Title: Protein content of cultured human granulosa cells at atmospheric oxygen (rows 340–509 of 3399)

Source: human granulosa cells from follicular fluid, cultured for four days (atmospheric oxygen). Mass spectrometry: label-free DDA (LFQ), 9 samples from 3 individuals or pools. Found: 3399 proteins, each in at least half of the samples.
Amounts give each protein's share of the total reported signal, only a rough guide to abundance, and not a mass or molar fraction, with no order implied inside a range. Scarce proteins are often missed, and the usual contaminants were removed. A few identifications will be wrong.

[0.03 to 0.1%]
{"gene": "A0A1W2PNV4", "accession": "A0A1W2PNV4", "protein": "Actin-related protein 2/3 complex subunit 1A"}
{"gene": "AADAC", "accession": "P22760", "protein": "Arylacetamide deacetylase"}
{"gene": "ABAT", "accession": "P80404", "protein": "4-aminobutyrate aminotransferase, mitochondrial"}
{"gene": "ACLY", "accession": "P53396", "protein": "ATP-citrate synthase"}
{"gene": "ACTR2", "accession": "P61160", "protein": "Actin-related protein 2"}
{"gene": "AHNAK", "accession": "Q09666", "protein": "Neuroblast differentiation-associated protein AHNAK"}
{"gene": "AHSA1", "accession": "O95433", "protein": "Activator of 90 kDa heat shock protein ATPase homolog 1"}
{"gene": "AK2", "accession": "P54819", "protein": "Adenylate kinase 2, mitochondrial"}
{"gene": "AK4", "accession": "P27144", "protein": "Adenylate kinase 4, mitochondrial"}
{"gene": "ALCAM", "accession": "Q13740", "protein": "CD166 antigen"}
{"gene": "ANXA1", "accession": "P04083", "protein": "Annexin A1"}
{"gene": "AP2B1", "accession": "P63010", "protein": "AP-2 complex subunit beta"}
{"gene": "ARF4", "accession": "P18085", "protein": "ADP-ribosylation factor 4"}
{"gene": "ARHGDIA", "accession": "P52565", "protein": "Rho GDP-dissociation inhibitor 1"}
{"gene": "ARPC4", "accession": "P59998", "protein": "Actin-related protein 2/3 complex subunit 4"}
{"gene": "ATL3", "accession": "Q6DD88", "protein": "Atlastin-3"}
{"gene": "ATP2A2", "accession": "P16615", "protein": "Sarcoplasmic/endoplasmic reticulum calcium ATPase 2"}
{"gene": "ATP5MF/PTCD1", "accession": "P56134", "protein": "ATP synthase F(0) complex subunit f, mitochondrial"}
{"gene": "ATP5MG", "accession": "O75964", "protein": "ATP synthase F(0) complex subunit g, mitochondrial"}
{"gene": "ATP5PF", "accession": "P18859", "protein": "ATP synthase peripheral stalk subunit F6, mitochondrial"}
{"gene": "CALB2", "accession": "P22676", "protein": "Calretinin"}
{"gene": "CAPZB", "accession": "P47756", "protein": "F-actin-capping protein subunit beta"}
{"gene": "CARHSP1", "accession": "Q9Y2V2", "protein": "Calcium-regulated heat-stable protein 1"}
{"gene": "CCT5", "accession": "P48643", "protein": "T-complex protein 1 subunit epsilon"}
{"gene": "CCT7", "accession": "Q99832", "protein": "T-complex protein 1 subunit eta"}
{"gene": "CD63", "accession": "P08962", "protein": "CD63 antigen"}
{"gene": "CD99", "accession": "P14209", "protein": "CD99 antigen"}
{"gene": "CDC42", "accession": "P60953", "protein": "Cell division control protein 42 homolog"}
{"gene": "CKB", "accession": "P12277", "protein": "Creatine kinase B-type"}
{"gene": "COPG1", "accession": "Q9Y678", "protein": "Coatomer subunit gamma-1"}
{"gene": "COX6C", "accession": "P09669", "protein": "Cytochrome c oxidase subunit 6C"}
{"gene": "COX7A2", "accession": "P14406", "protein": "Cytochrome c oxidase subunit 7A2, mitochondrial"}
{"gene": "CROCC", "accession": "Q5TZA2", "protein": "Rootletin"}
{"gene": "CTSA", "accession": "P10619", "protein": "Lysosomal protective protein"}
{"gene": "CYB5B", "accession": "O43169", "protein": "Cytochrome b5 type B"}
{"gene": "DAD1", "accession": "P61803", "protein": "Dolichyl-diphosphooligosaccharide--protein glycosyltransferase subunit DAD1"}
{"gene": "DARS1", "accession": "P14868", "protein": "Aspartate--tRNA ligase, cytoplasmic"}
{"gene": "DBI", "accession": "P07108", "protein": "Acyl-CoA-binding protein"}
{"gene": "DDX17", "accession": "Q92841", "protein": "Probable ATP-dependent RNA helicase DDX17"}
{"gene": "DHX9", "accession": "Q08211", "protein": "ATP-dependent RNA helicase A"}
{"gene": "DLAT", "accession": "P10515", "protein": "Dihydrolipoyllysine-residue acetyltransferase component of pyruvate dehydrogenase complex, mitochondrial"}
{"gene": "DLD", "accession": "P09622", "protein": "Dihydrolipoyl dehydrogenase, mitochondrial"}
{"gene": "DNM1L", "accession": "O00429", "protein": "Dynamin-1-like protein"}
{"gene": "ELAVL1", "accession": "Q15717", "protein": "ELAV-like protein 1"}
{"gene": "ENO2", "accession": "P09104", "protein": "Gamma-enolase"}
{"gene": "EPB41L2", "accession": "O43491", "protein": "Band 4.1-like protein 2"}
{"gene": "ERGIC1", "accession": "Q969X5", "protein": "Endoplasmic reticulum-Golgi intermediate compartment protein 1"}
{"gene": "ETFA", "accession": "P13804", "protein": "Electron transfer flavoprotein subunit alpha, mitochondrial"}
{"gene": "FDFT1", "accession": "P37268", "protein": "Squalene synthase"}
{"gene": "FKBP10", "accession": "Q96AY3", "protein": "Peptidyl-prolyl cis-trans isomerase FKBP10"}
{"gene": "FKBP11", "accession": "Q9NYL4", "protein": "Peptidyl-prolyl cis-trans isomerase FKBP11"}
{"gene": "FLOT1", "accession": "O75955", "protein": "Flotillin-1"}
{"gene": "GALNT2", "accession": "Q10471", "protein": "Polypeptide N-acetylgalactosaminyltransferase 2"}
{"gene": "GATD3", "accession": "H7C1F6", "protein": "Glutamine amidotransferase class 1 domain containing 3"}
{"gene": "GNG12", "accession": "Q9UBI6", "protein": "Guanine nucleotide-binding protein G(I)/G(S)/G(O) subunit gamma-12"}
{"gene": "GNS", "accession": "P15586", "protein": "N-acetylglucosamine-6-sulfatase"}
{"gene": "GRHPR", "accession": "Q9UBQ7", "protein": "Glyoxylate reductase/hydroxypyruvate reductase"}
{"gene": "GRPEL1", "accession": "Q9HAV7", "protein": "GrpE protein homolog 1, mitochondrial"}
{"gene": "HLA-B", "accession": "P01889", "protein": "HLA class I histocompatibility antigen, B alpha chain"}
{"gene": "HNRNPA3", "accession": "P51991", "protein": "Heterogeneous nuclear ribonucleoprotein A3"}
{"gene": "HNRNPAB", "accession": "Q99729", "protein": "Heterogeneous nuclear ribonucleoprotein A/B"}
{"gene": "HNRNPH3", "accession": "P31942", "protein": "Heterogeneous nuclear ribonucleoprotein H3"}
{"gene": "HNRNPL", "accession": "P14866", "protein": "Heterogeneous nuclear ribonucleoprotein L"}
{"gene": "HSD17B12", "accession": "Q53GQ0", "protein": "Very-long-chain 3-oxoacyl-CoA reductase"}
{"gene": "HSD17B4", "accession": "P51659", "protein": "Peroxisomal multifunctional enzyme type 2"}
{"gene": "HSPA4", "accession": "P34932", "protein": "Heat shock 70 kDa protein 4"}
{"gene": "ILF3", "accession": "Q12906", "protein": "Interleukin enhancer-binding factor 3"}
{"gene": "IVD", "accession": "P26440", "protein": "Isovaleryl-CoA dehydrogenase, mitochondrial"}
{"gene": "KHDRBS1", "accession": "Q07666", "protein": "KH domain-containing, RNA-binding, signal transduction-associated protein 1"}
{"gene": "KPNB1", "accession": "Q14974", "protein": "Importin subunit beta-1"}
{"gene": "KRT19", "accession": "P08727", "protein": "Keratin, type I cytoskeletal 19"}
{"gene": "LAMP1", "accession": "P11279", "protein": "Lysosome-associated membrane glycoprotein 1"}
{"gene": "LGALS3BP", "accession": "Q08380", "protein": "Galectin-3-binding protein"}
{"gene": "LMF2", "accession": "Q9BU23", "protein": "Lipase maturation factor 2"}
{"gene": "LRPPRC", "accession": "P42704", "protein": "Leucine-rich PPR motif-containing protein, mitochondrial"}
{"gene": "LSS", "accession": "P48449", "protein": "Lanosterol synthase"}
{"gene": "MANF", "accession": "P55145", "protein": "Mesencephalic astrocyte-derived neurotrophic factor"}
{"gene": "MATR3", "accession": "P43243", "protein": "Matrin-3"}
{"gene": "MGARP", "accession": "Q8TDB4", "protein": "Protein MGARP"}
{"gene": "MTHFD1L", "accession": "Q6UB35", "protein": "Monofunctional C1-tetrahydrofolate synthase, mitochondrial"}
{"gene": "MXRA7", "accession": "P84157", "protein": "Matrix-remodeling-associated protein 7"}
{"gene": "MYL12B", "accession": "O14950", "protein": "Myosin regulatory light chain 12B"}
{"gene": "MYO9B", "accession": "Q13459", "protein": "Unconventional myosin-IXb"}
{"gene": "NAP1L4", "accession": "Q99733", "protein": "Nucleosome assembly protein 1-like 4"}
{"gene": "NDUFA5", "accession": "Q16718", "protein": "NADH dehydrogenase [ubiquinone] 1 alpha subcomplex subunit 5"}
{"gene": "NME1", "accession": "P15531", "protein": "Nucleoside diphosphate kinase A"}
{"gene": "NONO", "accession": "Q15233", "protein": "Non-POU domain-containing octamer-binding protein"}
{"gene": "NPC1", "accession": "O15118", "protein": "NPC intracellular cholesterol transporter 1"}
{"gene": "NSDHL", "accession": "Q15738", "protein": "Sterol-4-alpha-carboxylate 3-dehydrogenase, decarboxylating"}
{"gene": "OCIAD1", "accession": "Q9NX40", "protein": "OCIA domain-containing protein 1"}
{"gene": "OLA1", "accession": "Q9NTK5", "protein": "Obg-like ATPase 1"}
{"gene": "P4HA1", "accession": "P13674", "protein": "Prolyl 4-hydroxylase subunit alpha-1"}
{"gene": "PEBP1", "accession": "P30086", "protein": "Phosphatidylethanolamine-binding protein 1"}
{"gene": "PFKP", "accession": "Q01813", "protein": "ATP-dependent 6-phosphofructokinase, platelet type"}
{"gene": "PGM1", "accession": "P36871", "protein": "Phosphoglucomutase-1"}
{"gene": "PGRMC2", "accession": "O15173", "protein": "Membrane-associated progesterone receptor component 2"}
{"gene": "PLD3", "accession": "Q8IV08", "protein": "5'-3' exonuclease PLD3"}
{"gene": "PLOD1", "accession": "Q02809", "protein": "Procollagen-lysine,2-oxoglutarate 5-dioxygenase 1"}
{"gene": "PLXNA1", "accession": "Q9UIW2", "protein": "Plexin-A1"}
{"gene": "POR", "accession": "P16435", "protein": "NADPH--cytochrome P450 reductase"}
{"gene": "PPA1", "accession": "Q15181", "protein": "Inorganic pyrophosphatase"}
{"gene": "PPIF", "accession": "P30405", "protein": "Peptidyl-prolyl cis-trans isomerase F, mitochondrial"}
{"gene": "PPP2R1A", "accession": "P30153", "protein": "Serine/threonine-protein phosphatase 2A 65 kDa regulatory subunit A alpha isoform"}
{"gene": "PSMA5", "accession": "P28066", "protein": "Proteasome subunit alpha type-5"}
{"gene": "PSMA6", "accession": "P60900", "protein": "Proteasome subunit alpha type-6"}
{"gene": "PSMA7", "accession": "O14818", "protein": "Proteasome subunit alpha type-7"}
{"gene": "PSMD11", "accession": "O00231", "protein": "26S proteasome non-ATPase regulatory subunit 11"}
{"gene": "PSMD2", "accession": "Q13200", "protein": "26S proteasome non-ATPase regulatory subunit 2"}
{"gene": "QARS1", "accession": "P47897", "protein": "Glutamine--tRNA ligase"}
{"gene": "RAB10", "accession": "P61026", "protein": "Ras-related protein Rab-10"}
{"gene": "RAB14", "accession": "P61106", "protein": "Ras-related protein Rab-14"}
{"gene": "RAB7A", "accession": "P51149", "protein": "Ras-related protein Rab-7a"}
{"gene": "RACK1", "accession": "P63244", "protein": "Small ribosomal subunit protein RACK1"}
{"gene": "RBBP4", "accession": "Q09028", "protein": "Histone-binding protein RBBP4"}
{"gene": "RPL10", "accession": "P27635", "protein": "Large ribosomal subunit protein uL16"}
{"gene": "RPL18A", "accession": "Q02543", "protein": "Large ribosomal subunit protein eL20"}
{"gene": "RPL23A", "accession": "P62750", "protein": "Large ribosomal subunit protein uL23"}
{"gene": "RPL24", "accession": "P83731", "protein": "Large ribosomal subunit protein eL24"}
{"gene": "RPL26", "accession": "P61254", "protein": "Large ribosomal subunit protein uL24"}
{"gene": "RPL27", "accession": "P61353", "protein": "Large ribosomal subunit protein eL27"}
{"gene": "RPL28", "accession": "P46779", "protein": "Large ribosomal subunit protein eL28"}
{"gene": "RPL35A", "accession": "P18077", "protein": "Large ribosomal subunit protein eL33"}
{"gene": "RPL5", "accession": "P46777", "protein": "Large ribosomal subunit protein uL18"}
{"gene": "RPL8", "accession": "P62917", "protein": "Large ribosomal subunit protein uL2"}
{"gene": "RPS11", "accession": "P62280", "protein": "Small ribosomal subunit protein uS17"}
{"gene": "RPS14", "accession": "P62263", "protein": "Small ribosomal subunit protein uS11"}
{"gene": "RPS16", "accession": "P62249", "protein": "Small ribosomal subunit protein uS9"}
{"gene": "RPS23", "accession": "P62266", "protein": "Small ribosomal subunit protein uS12"}
{"gene": "S100A16", "accession": "Q96FQ6", "protein": "Protein S100-A16"}
{"gene": "SEC22B", "accession": "O75396", "protein": "Vesicle-trafficking protein SEC22b"}
{"gene": "SEMA7A", "accession": "O75326", "protein": "Semaphorin-7A"}
{"gene": "SEPTIN6", "accession": "Q14141", "protein": "Septin-6"}
{"gene": "SERBP1", "accession": "Q8NC51", "protein": "SERPINE1 mRNA-binding protein 1"}
{"gene": "SFXN1", "accession": "Q9H9B4", "protein": "Sideroflexin-1"}
{"gene": "SH3BGRL3", "accession": "Q9H299", "protein": "SH3 domain-binding glutamic acid-rich-like protein 3"}
{"gene": "SLC16A1", "accession": "P53985", "protein": "Monocarboxylate transporter 1"}
{"gene": "SLC25A13", "accession": "Q9UJS0", "protein": "Electrogenic aspartate/glutamate antiporter SLC25A13, mitochondrial"}
{"gene": "SLC3A2", "accession": "P08195", "protein": "Amino acid transporter heavy chain SLC3A2"}
{"gene": "SNAP23", "accession": "O00161", "protein": "Synaptosomal-associated protein 23"}
{"gene": "SORD", "accession": "Q00796", "protein": "Sorbitol dehydrogenase"}
{"gene": "SPTBN1", "accession": "Q01082", "protein": "Spectrin beta chain, non-erythrocytic 1"}
{"gene": "SPTLC2", "accession": "O15270", "protein": "Serine palmitoyltransferase 2"}
{"gene": "SRSF3", "accession": "P84103", "protein": "Serine/arginine-rich splicing factor 3"}
{"gene": "SSBP1", "accession": "Q04837", "protein": "Single-stranded DNA-binding protein, mitochondrial"}
{"gene": "SSR1", "accession": "P43307", "protein": "Translocon-associated protein subunit alpha"}
{"gene": "SSR4", "accession": "P51571", "protein": "Translocon-associated protein subunit delta"}
{"gene": "ST13/ST13P5/ST13P4", "accession": "P50502", "protein": "Hsc70-interacting protein"}
{"gene": "STAR", "accession": "P49675", "protein": "Steroidogenic acute regulatory protein, mitochondrial"}
{"gene": "STRAP", "accession": "Q9Y3F4", "protein": "Serine-threonine kinase receptor-associated protein"}
{"gene": "STX12", "accession": "Q86Y82", "protein": "Syntaxin-12"}
{"gene": "SUMF2", "accession": "Q8NBJ7", "protein": "Inactive C-alpha-formylglycine-generating enzyme 2"}
{"gene": "SURF4", "accession": "O15260", "protein": "Surfeit locus protein 4"}
{"gene": "SYNCRIP", "accession": "O60506", "protein": "Heterogeneous nuclear ribonucleoprotein Q"}
{"gene": "TAF15", "accession": "Q92804", "protein": "TATA-binding protein-associated factor 2N"}
{"gene": "TALDO1", "accession": "P37837", "protein": "Transaldolase"}
{"gene": "TECR", "accession": "Q9NZ01", "protein": "Very-long-chain enoyl-CoA reductase"}
{"gene": "TOMM5", "accession": "Q8N4H5", "protein": "Mitochondrial import receptor subunit TOM5 homolog"}
{"gene": "TUBA1C", "accession": "Q9BQE3", "protein": "Tubulin alpha-1C chain"}
{"gene": "TUBA4A", "accession": "P68366", "protein": "Tubulin alpha-4A chain"}
{"gene": "TUBB4A", "accession": "P04350", "protein": "Tubulin beta-4A chain"}
{"gene": "TXNRD1", "accession": "Q16881", "protein": "Thioredoxin reductase 1, cytoplasmic"}
{"gene": "UBA6", "accession": "A0AVT1", "protein": "Ubiquitin-like modifier-activating enzyme 6"}
{"gene": "UBE2N/UBE2NL", "accession": "P61088", "protein": "Ubiquitin-conjugating enzyme E2 N"}
{"gene": "UQCRQ", "accession": "O14949", "protein": "Cytochrome b-c1 complex subunit 8"}
{"gene": "VAMP3", "accession": "Q15836", "protein": "Vesicle-associated membrane protein 3"}
{"gene": "VCL", "accession": "P18206", "protein": "Vinculin"}
{"gene": "VDAC3", "accession": "Q9Y277", "protein": "Non-selective voltage-gated ion channel VDAC3"}
{"gene": "XRCC5", "accession": "P13010", "protein": "X-ray repair cross-complementing protein 5"}
{"gene": "XRCC6", "accession": "P12956", "protein": "X-ray repair cross-complementing protein 6"}
{"gene": "YBX1", "accession": "P67809", "protein": "Y-box-binding protein 1"}